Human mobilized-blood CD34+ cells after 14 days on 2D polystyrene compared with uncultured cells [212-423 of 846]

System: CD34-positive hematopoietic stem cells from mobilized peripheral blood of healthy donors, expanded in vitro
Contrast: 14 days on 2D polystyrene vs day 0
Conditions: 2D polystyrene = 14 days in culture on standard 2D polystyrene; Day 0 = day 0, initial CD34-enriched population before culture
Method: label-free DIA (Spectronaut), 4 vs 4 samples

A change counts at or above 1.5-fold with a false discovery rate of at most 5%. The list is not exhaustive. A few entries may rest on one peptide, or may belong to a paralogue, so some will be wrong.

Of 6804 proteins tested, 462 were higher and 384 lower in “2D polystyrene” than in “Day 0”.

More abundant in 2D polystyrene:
Egl nine homolog 1 (EGLN1): 2.7x, 4/4 agree
Neuronal calcium sensor 1 (NCS1): 2.7x, 4/4 agree
Dematin (DMTN): 2.7x, 4/4 agree
Integrin alpha-L (ITGAL): 2.7x, 4/4 agree
Cystatin-F (CST7): 2.7x, 4/4 agree
Protein FAM168A (FAM168A): 2.7x, 4/4 agree
Choline transporter-like protein 1 (SLC44A1): 2.7x, 4/4 agree
Delta(24)-sterol reductase (DHCR24): 2.7x, 4/4 agree
Complement factor H (CFH): 2.6x, 4/4 agree
Adenylate kinase 4, mitochondrial (AK4): 2.6x, 4/4 agree
Adenosine deaminase 2 (ADA2): 2.6x, 4/4 agree
Complement receptor type 1 (CR1): 2.6x, 4/4 agree
6-phosphofructo-2-kinase/fructose-2,6-bisphosphatase 4 (PFKFB4): 2.6x, 4/4 agree
Lysosomal alpha-mannosidase (MAN2B1): 2.6x, 4/4 agree
Fructosamine-3-kinase (FN3K): 2.6x, 4/4 agree
N-acetylglucosamine-6-sulfatase (GNS): 2.6x, 4/4 agree
Neutrophil elastase (ELANE): 2.6x, 4/4 agree
Tetratricopeptide repeat protein 39B (TTC39B): 2.6x, 4/4 agree
Signal-transducing adaptor protein 1 (STAP1): 2.6x, 4/4 agree
Solute carrier family 2, facilitated glucose transporter member 1 (SLC2A1): 2.5x, 4/4 agree
Di-N-acetylchitobiase (CTBS): 2.5x, 4/4 agree
Integrin alpha-X (ITGAX): 2.5x, 4/4 agree
AP2-associated protein kinase 1 (AAK1): 2.5x, 4/4 agree
Tyrosine-protein kinase BTK (BTK): 2.5x, 4/4 agree
Protein disulfide isomerase CRELD2 (CRELD2): 2.5x, 4/4 agree
Cathepsin Z (CTSZ): 2.5x, 4/4 agree
L-amino-acid oxidase (IL4I1): 2.5x, 2/2 agree
Transferrin receptor protein 1 (TFRC): 2.5x, 4/4 agree
LIM domain only protein 7 (LMO7): 2.5x, 4/4 agree
NPC intracellular cholesterol transporter 2 (NPC2): 2.5x, 4/4 agree
Secretory carrier-associated membrane protein 4 (SCAMP4): 2.5x, 4/4 agree
Low affinity immunoglobulin gamma Fc region receptor II-a (FCGR2A): 2.5x, 4/4 agree
Acyl-CoA-binding protein (DBI): 2.4x, 4/4 agree
TATA box-binding protein-like 1 (TBPL1): 2.4x, 4/4 agree
Oxygen-dependent coproporphyrinogen-III oxidase, mitochondrial (CPOX): 2.4x, 4/4 agree
Cystatin-C (CST3): 2.4x, 4/4 agree
DNA polymerase delta subunit 4 (POLD4): 2.4x, 4/4 agree
Interferon regulatory factor 6 (IRF6): 2.4x, 4/4 agree
TBC1 domain family member 23 (TBC1D23): 2.4x, 4/4 agree
Vacuolar protein sorting-associated protein 26C (VPS26C): 2.4x, 4/4 agree
Polypeptide N-acetylgalactosaminyltransferase 10 (GALNT10): 2.4x, 4/4 agree
Myeloid-derived growth factor (MYDGF): 2.4x, 4/4 agree
High affinity immunoglobulin epsilon receptor subunit alpha (FCER1A): 2.4x, 4/4 agree
Protein S100-A10 (S100A10): 2.4x, 4/4 agree
Uncharacterized protein FLJ45252 (Q6ZSR9): 2.4x, 4/4 agree
Nonsense-mediated mRNA decay factor SMG8 (SMG8): 2.4x, 4/4 agree
Receptor expression-enhancing protein 5 (REEP5): 2.4x, 4/4 agree
Cathepsin D (CTSD): 2.4x, 4/4 agree
Lysophosphatidylcholine acyltransferase 2 (LPCAT2): 2.4x, 4/4 agree
Alpha-2-macroglobulin receptor-associated protein (LRPAP1): 2.4x, 4/4 agree
Protein CREG1 (CREG1): 2.4x, 4/4 agree
Integrin alpha-M (ITGAM): 2.4x, 4/4 agree
Lanosterol synthase (LSS): 2.3x, 4/4 agree
Glucosamine-6-phosphate deaminase 1 (GNPDA1): 2.3x, 4/4 agree
Osteopetrosis-associated transmembrane protein 1 (OSTM1): 2.3x, 4/4 agree
RILP-like protein 1 (RILPL1): 2.3x, 4/4 agree
Osteopontin (SPP1): 2.3x, 4/4 agree
Cathepsin S (CTSS): 2.3x, 4/4 agree
Integrin beta-2 (ITGB2): 2.3x, 4/4 agree
Myeloid cell surface antigen CD33 (CD33): 2.3x, 4/4 agree
Protein-glutamine gamma-glutamyltransferase 2 (TGM2): 2.3x, 4/4 agree
Ras-related protein Rab-31 (RAB31): 2.3x, 4/4 agree
Adhesion G protein-coupled receptor G3 (ADGRG3): 2.3x, 4/4 agree
Apoptotic protease-activating factor 1 (APAF1): 2.2x, 4/4 agree
Protein pelota homolog (PELO): 2.2x, 4/4 agree
Epididymis-specific alpha-mannosidase (MAN2B2): 2.2x, 4/4 agree
Integral membrane protein GPR180 (GPR180): 2.2x, 4/4 agree
Protein PRRC1 (PRRC1): 2.2x, 4/4 agree
Peroxisomal multifunctional enzyme type 2 (HSD17B4): 2.2x, 4/4 agree
Rab11 family-interacting protein 1 (RAB11FIP1): 2.2x, 4/4 agree
Phosphatidylcholine transfer protein (PCTP): 2.2x, 4/4 agree
Phospholipid-transporting ATPase IF (ATP11B): 2.2x, 4/4 agree
Coiled-coil domain-containing protein 88B (CCDC88B): 2.2x, 4/4 agree
Beta-galactosidase (GLB1): 2.2x, 4/4 agree
Argininosuccinate lyase (ASL): 2.2x, 4/4 agree
Phosphatidylinositol 4-kinase type 2-alpha (PI4K2A): 2.2x, 4/4 agree
Protein NDRG1 (NDRG1): 2.2x, 4/4 agree
Pleckstrin homology domain-containing family F member 2 (PLEKHF2): 2.2x, 4/4 agree
ERO1-like protein alpha (ERO1A): 2.2x, 4/4 agree
Glia-derived nexin (SERPINE2): 2.2x, 4/4 agree
WD repeat domain phosphoinositide-interacting protein 1 (WIPI1): 2.2x, 4/4 agree
cAMP-dependent protein kinase type II-beta regulatory subunit (PRKAR2B): 2.2x, 4/4 agree
Dehydrogenase/reductase SDR family member 7 (DHRS7): 2.2x, 4/4 agree
Protein Niban 1 (NIBAN1): 2.2x, 4/4 agree
Fatty acid CoA ligase Acsl3 (ACSL3): 2.1x, 4/4 agree
Procathepsin L (CTSL): 2.1x, 4/4 agree
Rho GTPase-activating protein 18 (ARHGAP18): 2.1x, 4/4 agree
Zinc transporter ZIP11 (SLC39A11): 2.1x, 4/4 agree
Mitogen-activated protein kinase kinase kinase 20 (MAP3K20): 2.1x, 4/4 agree
Interleukin-1 receptor accessory protein (IL1RAP): 2.1x, 4/4 agree
Unconventional myosin-If (MYO1F): 2.1x, 4/4 agree
Protein EVI2B (EVI2B): 2.1x, 4/4 agree
Prelamin-A/C (LMNA): 2.1x, 4/4 agree
3-beta-hydroxysteroid-Delta(8),Delta(7)-isomerase (EBP): 2.1x, 4/4 agree
Acetyl-coenzyme A synthetase, cytoplasmic (ACSS2): 2.1x, 4/4 agree
GMP reductase 1 (GMPR): 2.1x, 4/4 agree
Oxysterol-binding protein-related protein 3 (OSBPL3): 2.1x, 4/4 agree
Pyroglutamyl-peptidase 1 (PGPEP1): 2.1x, 4/4 agree
Tryptophan--tRNA ligase, cytoplasmic (WARS1): 2.1x, 4/4 agree
Synaptic vesicle membrane protein VAT-1 homolog (VAT1): 2.1x, 4/4 agree
Tyrosine-protein phosphatase non-receptor type 9 (PTPN9): 2.1x, 4/4 agree
Protein phosphatase 1 regulatory subunit 3D (PPP1R3D): 2.1x, 4/4 agree
Diphosphoinositol polyphosphate phosphohydrolase 2 (NUDT4): 2.1x, 4/4 agree
Lysosomal cobalamin transport escort protein LMBD1 (LMBRD1): 2.1x, 4/4 agree
Protein Niban 2 (NIBAN2): 2.1x, 4/4 agree
Formylglycine-generating enzyme (SUMF1): 2.1x, 4/4 agree

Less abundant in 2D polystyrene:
Zinc finger protein 316 (ZNF316): 2.3x, 4/4 agree
Peregrin (BRPF1): 2.2x, 4/4 agree
TIMELESS-interacting protein (TIPIN): 2.2x, 4/4 agree
Synaptophysin-like protein 1 (SYPL1): 2.2x, 4/4 agree
SPATS2-like protein (SPATS2L): 2.2x, 4/4 agree
Ribosomal protein eL22-like (RPL22L1): 2.2x, 4/4 agree
Cyclin-dependent kinase 6 (CDK6): 2.2x, 4/4 agree
Thioredoxin-related transmembrane protein 2 (TMX2): 2.2x, 4/4 agree
Reduced folate transporter (SLC19A1): 2.2x, 2/2 agree
Krueppel-like factor 16 (KLF16): 2.2x, 4/4 agree
TCF3 fusion partner (TFPT): 2.2x, 4/4 agree
Succinate dehydrogenase cytochrome b560 subunit, mitochondrial (SDHC): 2.2x, 4/4 agree
Ribosomal RNA processing protein 1 homolog B (RRP1B): 2.2x, 4/4 agree
Palmitoyltransferase ZDHHC13 (ZDHHC13): 2.2x, 4/4 agree
DNA-directed RNA polymerase I subunit RPA12 (POLR1H): 2.2x, 3/3 agree
Tumor necrosis factor receptor superfamily member 10A (TNFRSF10A): 2.2x, 4/4 agree
KH domain-containing, RNA-binding, signal transduction-associated protein 1 (KHDRBS1): 2.2x, 4/4 agree
Ribosomal protein uL30-like (RPL7L1): 2.2x, 4/4 agree
Inactive tyrosine-protein kinase 7 (PTK7): 2.2x, 4/4 agree
Atypical kinase COQ8A, mitochondrial (COQ8A): 2.2x, 4/4 agree
Box C/D snoRNA protein 1 (ZNHIT6): 2.1x, 4/4 agree
Iron-sulfur cluster assembly factor IBA57, mitochondrial (IBA57): 2.1x, 4/4 agree
Active regulator of SIRT1 (RPS19BP1): 2.1x, 4/4 agree
Inositol polyphosphate 4-phosphatase type II (INPP4B): 2.1x, 4/4 agree
Small ribosomal subunit protein eS10 (RPS10): 2.1x, 4/4 agree
Induced myeloid leukemia cell differentiation protein Mcl-1 (MCL1): 2.1x, 4/4 agree
Spindlin interactor and repressor of chromatin-binding protein (SPINDOC): 2.1x, 4/4 agree
Ribosome biogenesis protein NOP53 (NOP53): 2.1x, 4/4 agree
GTPase Era, mitochondrial (ERAL1): 2.1x, 4/4 agree
Myeloid leukemia factor 2 (MLF2): 2.1x, 4/4 agree
H/ACA ribonucleoprotein complex subunit 2 (NHP2): 2.1x, 4/4 agree
E1A-binding protein p400 (EP400): 2.1x, 4/4 agree
Cytoplasmic protein NCK2 (NCK2): 2.1x, 4/4 agree
MKI67 FHA domain-interacting nucleolar phosphoprotein (NIFK): 2.1x, 4/4 agree
Transcription factor BTF3 (BTF3): 2.1x, 4/4 agree
Serum response factor-binding protein 1 (SRFBP1): 2.1x, 4/4 agree
GTP-binding protein 10 (GTPBP10): 2.1x, 4/4 agree
Ribosomal protein eL42-like (RPL36AL): 2.1x, 4/4 agree
Vacuolar protein sorting-associated protein 72 homolog (VPS72): 2.1x, 4/4 agree
RRP15-like protein (RRP15): 2.1x, 4/4 agree
ATPase family AAA domain-containing protein 3B (ATAD3B): 2.1x, 4/4 agree
Adenosylhomocysteinase (AHCY): 2.1x, 4/4 agree
Transcription elongation factor A protein-like 4 (TCEAL4): 2.1x, 4/4 agree
EH domain-containing protein 2 (EHD2): 2x, 4/4 agree
Ribosome biogenesis protein SLX9 homolog (SLX9): 2x, 4/4 agree
Zinc finger protein 22 (ZNF22): 2x, 4/4 agree
Probable ATP-dependent RNA helicase DDX56 (DDX56): 2x, 4/4 agree
Breakpoint cluster region protein (BCR): 2x, 4/4 agree
Ribonuclease H2 subunit B (RNASEH2B): 2x, 4/4 agree
Testis-specific Y-encoded-like protein 5 (TSPYL5): 2x, 4/4 agree
Splicing regulator SDE2 (SDE2): 2x, 4/4 agree
Large ribosomal subunit protein uL29 (RPL35): 2x, 4/4 agree
RILP-like protein 2 (RILPL2): 2x, 4/4 agree
Endonuclease G, mitochondrial (ENDOG): 2x, 4/4 agree
Nuclear factor 1 C-type (NFIC): 2x, 4/4 agree
Uncharacterized protein C11orf98 (C11orf98): 2x, 4/4 agree
RNA-binding protein Musashi homolog 2 (MSI2): 2x, 4/4 agree
Protein SDA1 homolog (SDAD1): 2x, 4/4 agree
Myc-associated zinc finger protein (MAZ): 2x, 4/4 agree
RNA-binding protein 5 (RBM5): 2x, 4/4 agree
U3 small nucleolar RNA-associated protein NOL7 (NOL7): 2x, 4/4 agree
Matrin-3 (MATR3): 2x, 4/4 agree
THAP domain-containing protein 11 (THAP11): 2x, 4/4 agree
Replication termination factor 2 (RTF2): 2x, 4/4 agree
S-phase kinase-associated protein 2 (SKP2): 2x, 4/4 agree
Methylcrotonoyl-CoA carboxylase subunit alpha, mitochondrial (MCCC1): 2x, 4/4 agree
BUD13 homolog (BUD13): 1.9x, 4/4 agree
Large ribosomal subunit protein uL14 (RPL23): 1.9x, 4/4 agree
ATP-dependent RNA helicase DDX3X (DDX3X): 1.9x, 4/4 agree
Guanine nucleotide-binding protein G(I)/G(S)/G(O) subunit gamma-10 (GNG10): 1.9x, 4/4 agree
Protein AF1q (MLLT11): 1.9x, 4/4 agree
Peroxiredoxin-1 (PRDX1): 1.9x, 4/4 agree
MARCKS-related protein (MARCKSL1): 1.9x, 4/4 agree
Xaa-Arg dipeptidase (PM20D2): 1.9x, 4/4 agree
NADP-dependent malic enzyme, mitochondrial (ME3): 1.9x, 4/4 agree
Ras-related C3 botulinum toxin substrate 1 (RAC1): 1.9x, 4/4 agree
PRKC apoptosis WT1 regulator protein (PAWR): 1.9x, 4/4 agree
tRNA-dihydrouridine(47) synthase [NAD(P)(+)]-like (DUS3L): 1.9x, 4/4 agree
Armadillo repeat-containing X-linked protein 1 (ARMCX1): 1.9x, 4/4 agree
Mitochondrial import inner membrane translocase subunit Tim17-A (TIMM17A): 1.9x, 4/4 agree
tRNA-splicing endonuclease subunit Sen34 (TSEN34): 1.9x, 4/4 agree
Nuclear receptor coactivator 5 (NCOA5): 1.9x, 4/4 agree
Forkhead box protein P1 (FOXP1): 1.9x, 4/4 agree
Mitochondrial mRNA pseudouridine synthase RPUSD3 (RPUSD3): 1.9x, 4/4 agree
Phosphatidylethanolamine-binding protein 1 (PEBP1): 1.9x, 4/4 agree
Ribosome quality control complex subunit TCF25 (TCF25): 1.9x, 4/4 agree
Coiled-coil domain-containing protein 86 (CCDC86): 1.9x, 4/4 agree
Exosome complex component RRP46 (EXOSC5): 1.9x, 4/4 agree
RNA/RNP complex-1-interacting phosphatase (DUSP11): 1.9x, 4/4 agree
Fibronectin type-III domain-containing protein 3A (FNDC3A): 1.9x, 4/4 agree
Zinc finger protein 629 (ZNF629): 1.9x, 4/4 agree
Inhibitor of growth protein 4 (ING4): 1.9x, 4/4 agree
CCAAT/enhancer-binding protein alpha (CEBPA): 1.9x, 4/4 agree
La-related protein 1B (LARP1B): 1.9x, 4/4 agree
tRNA-splicing endonuclease subunit Sen15 (TSEN15): 1.9x, 4/4 agree
Vesicle transport protein SFT2C (SFT2D3): 1.9x, 4/4 agree
Zinc finger protein 362 (ZNF362): 1.9x, 4/4 agree
DNA-directed RNA polymerase I subunit RPA34 (POLR1G): 1.9x, 4/4 agree
Gamma-interferon-inducible protein 16 (IFI16): 1.9x, 4/4 agree
DNA-directed RNA polymerase III subunit RPC10 (POLR3K): 1.9x, 4/4 agree
L-selectin (SELL): 1.8x, 4/4 agree
Zinc finger protein 806 (ZNF806): 1.8x, 4/4 agree
RNA-binding protein 28 (RBM28): 1.8x, 4/4 agree
Mitochondrial ribosome-associated GTPase 1 (MTG1): 1.8x, 4/4 agree
Zinc finger protein 644 (ZNF644): 1.8x, 4/4 agree
Zinc finger protein 579 (ZNF579): 1.8x, 4/4 agree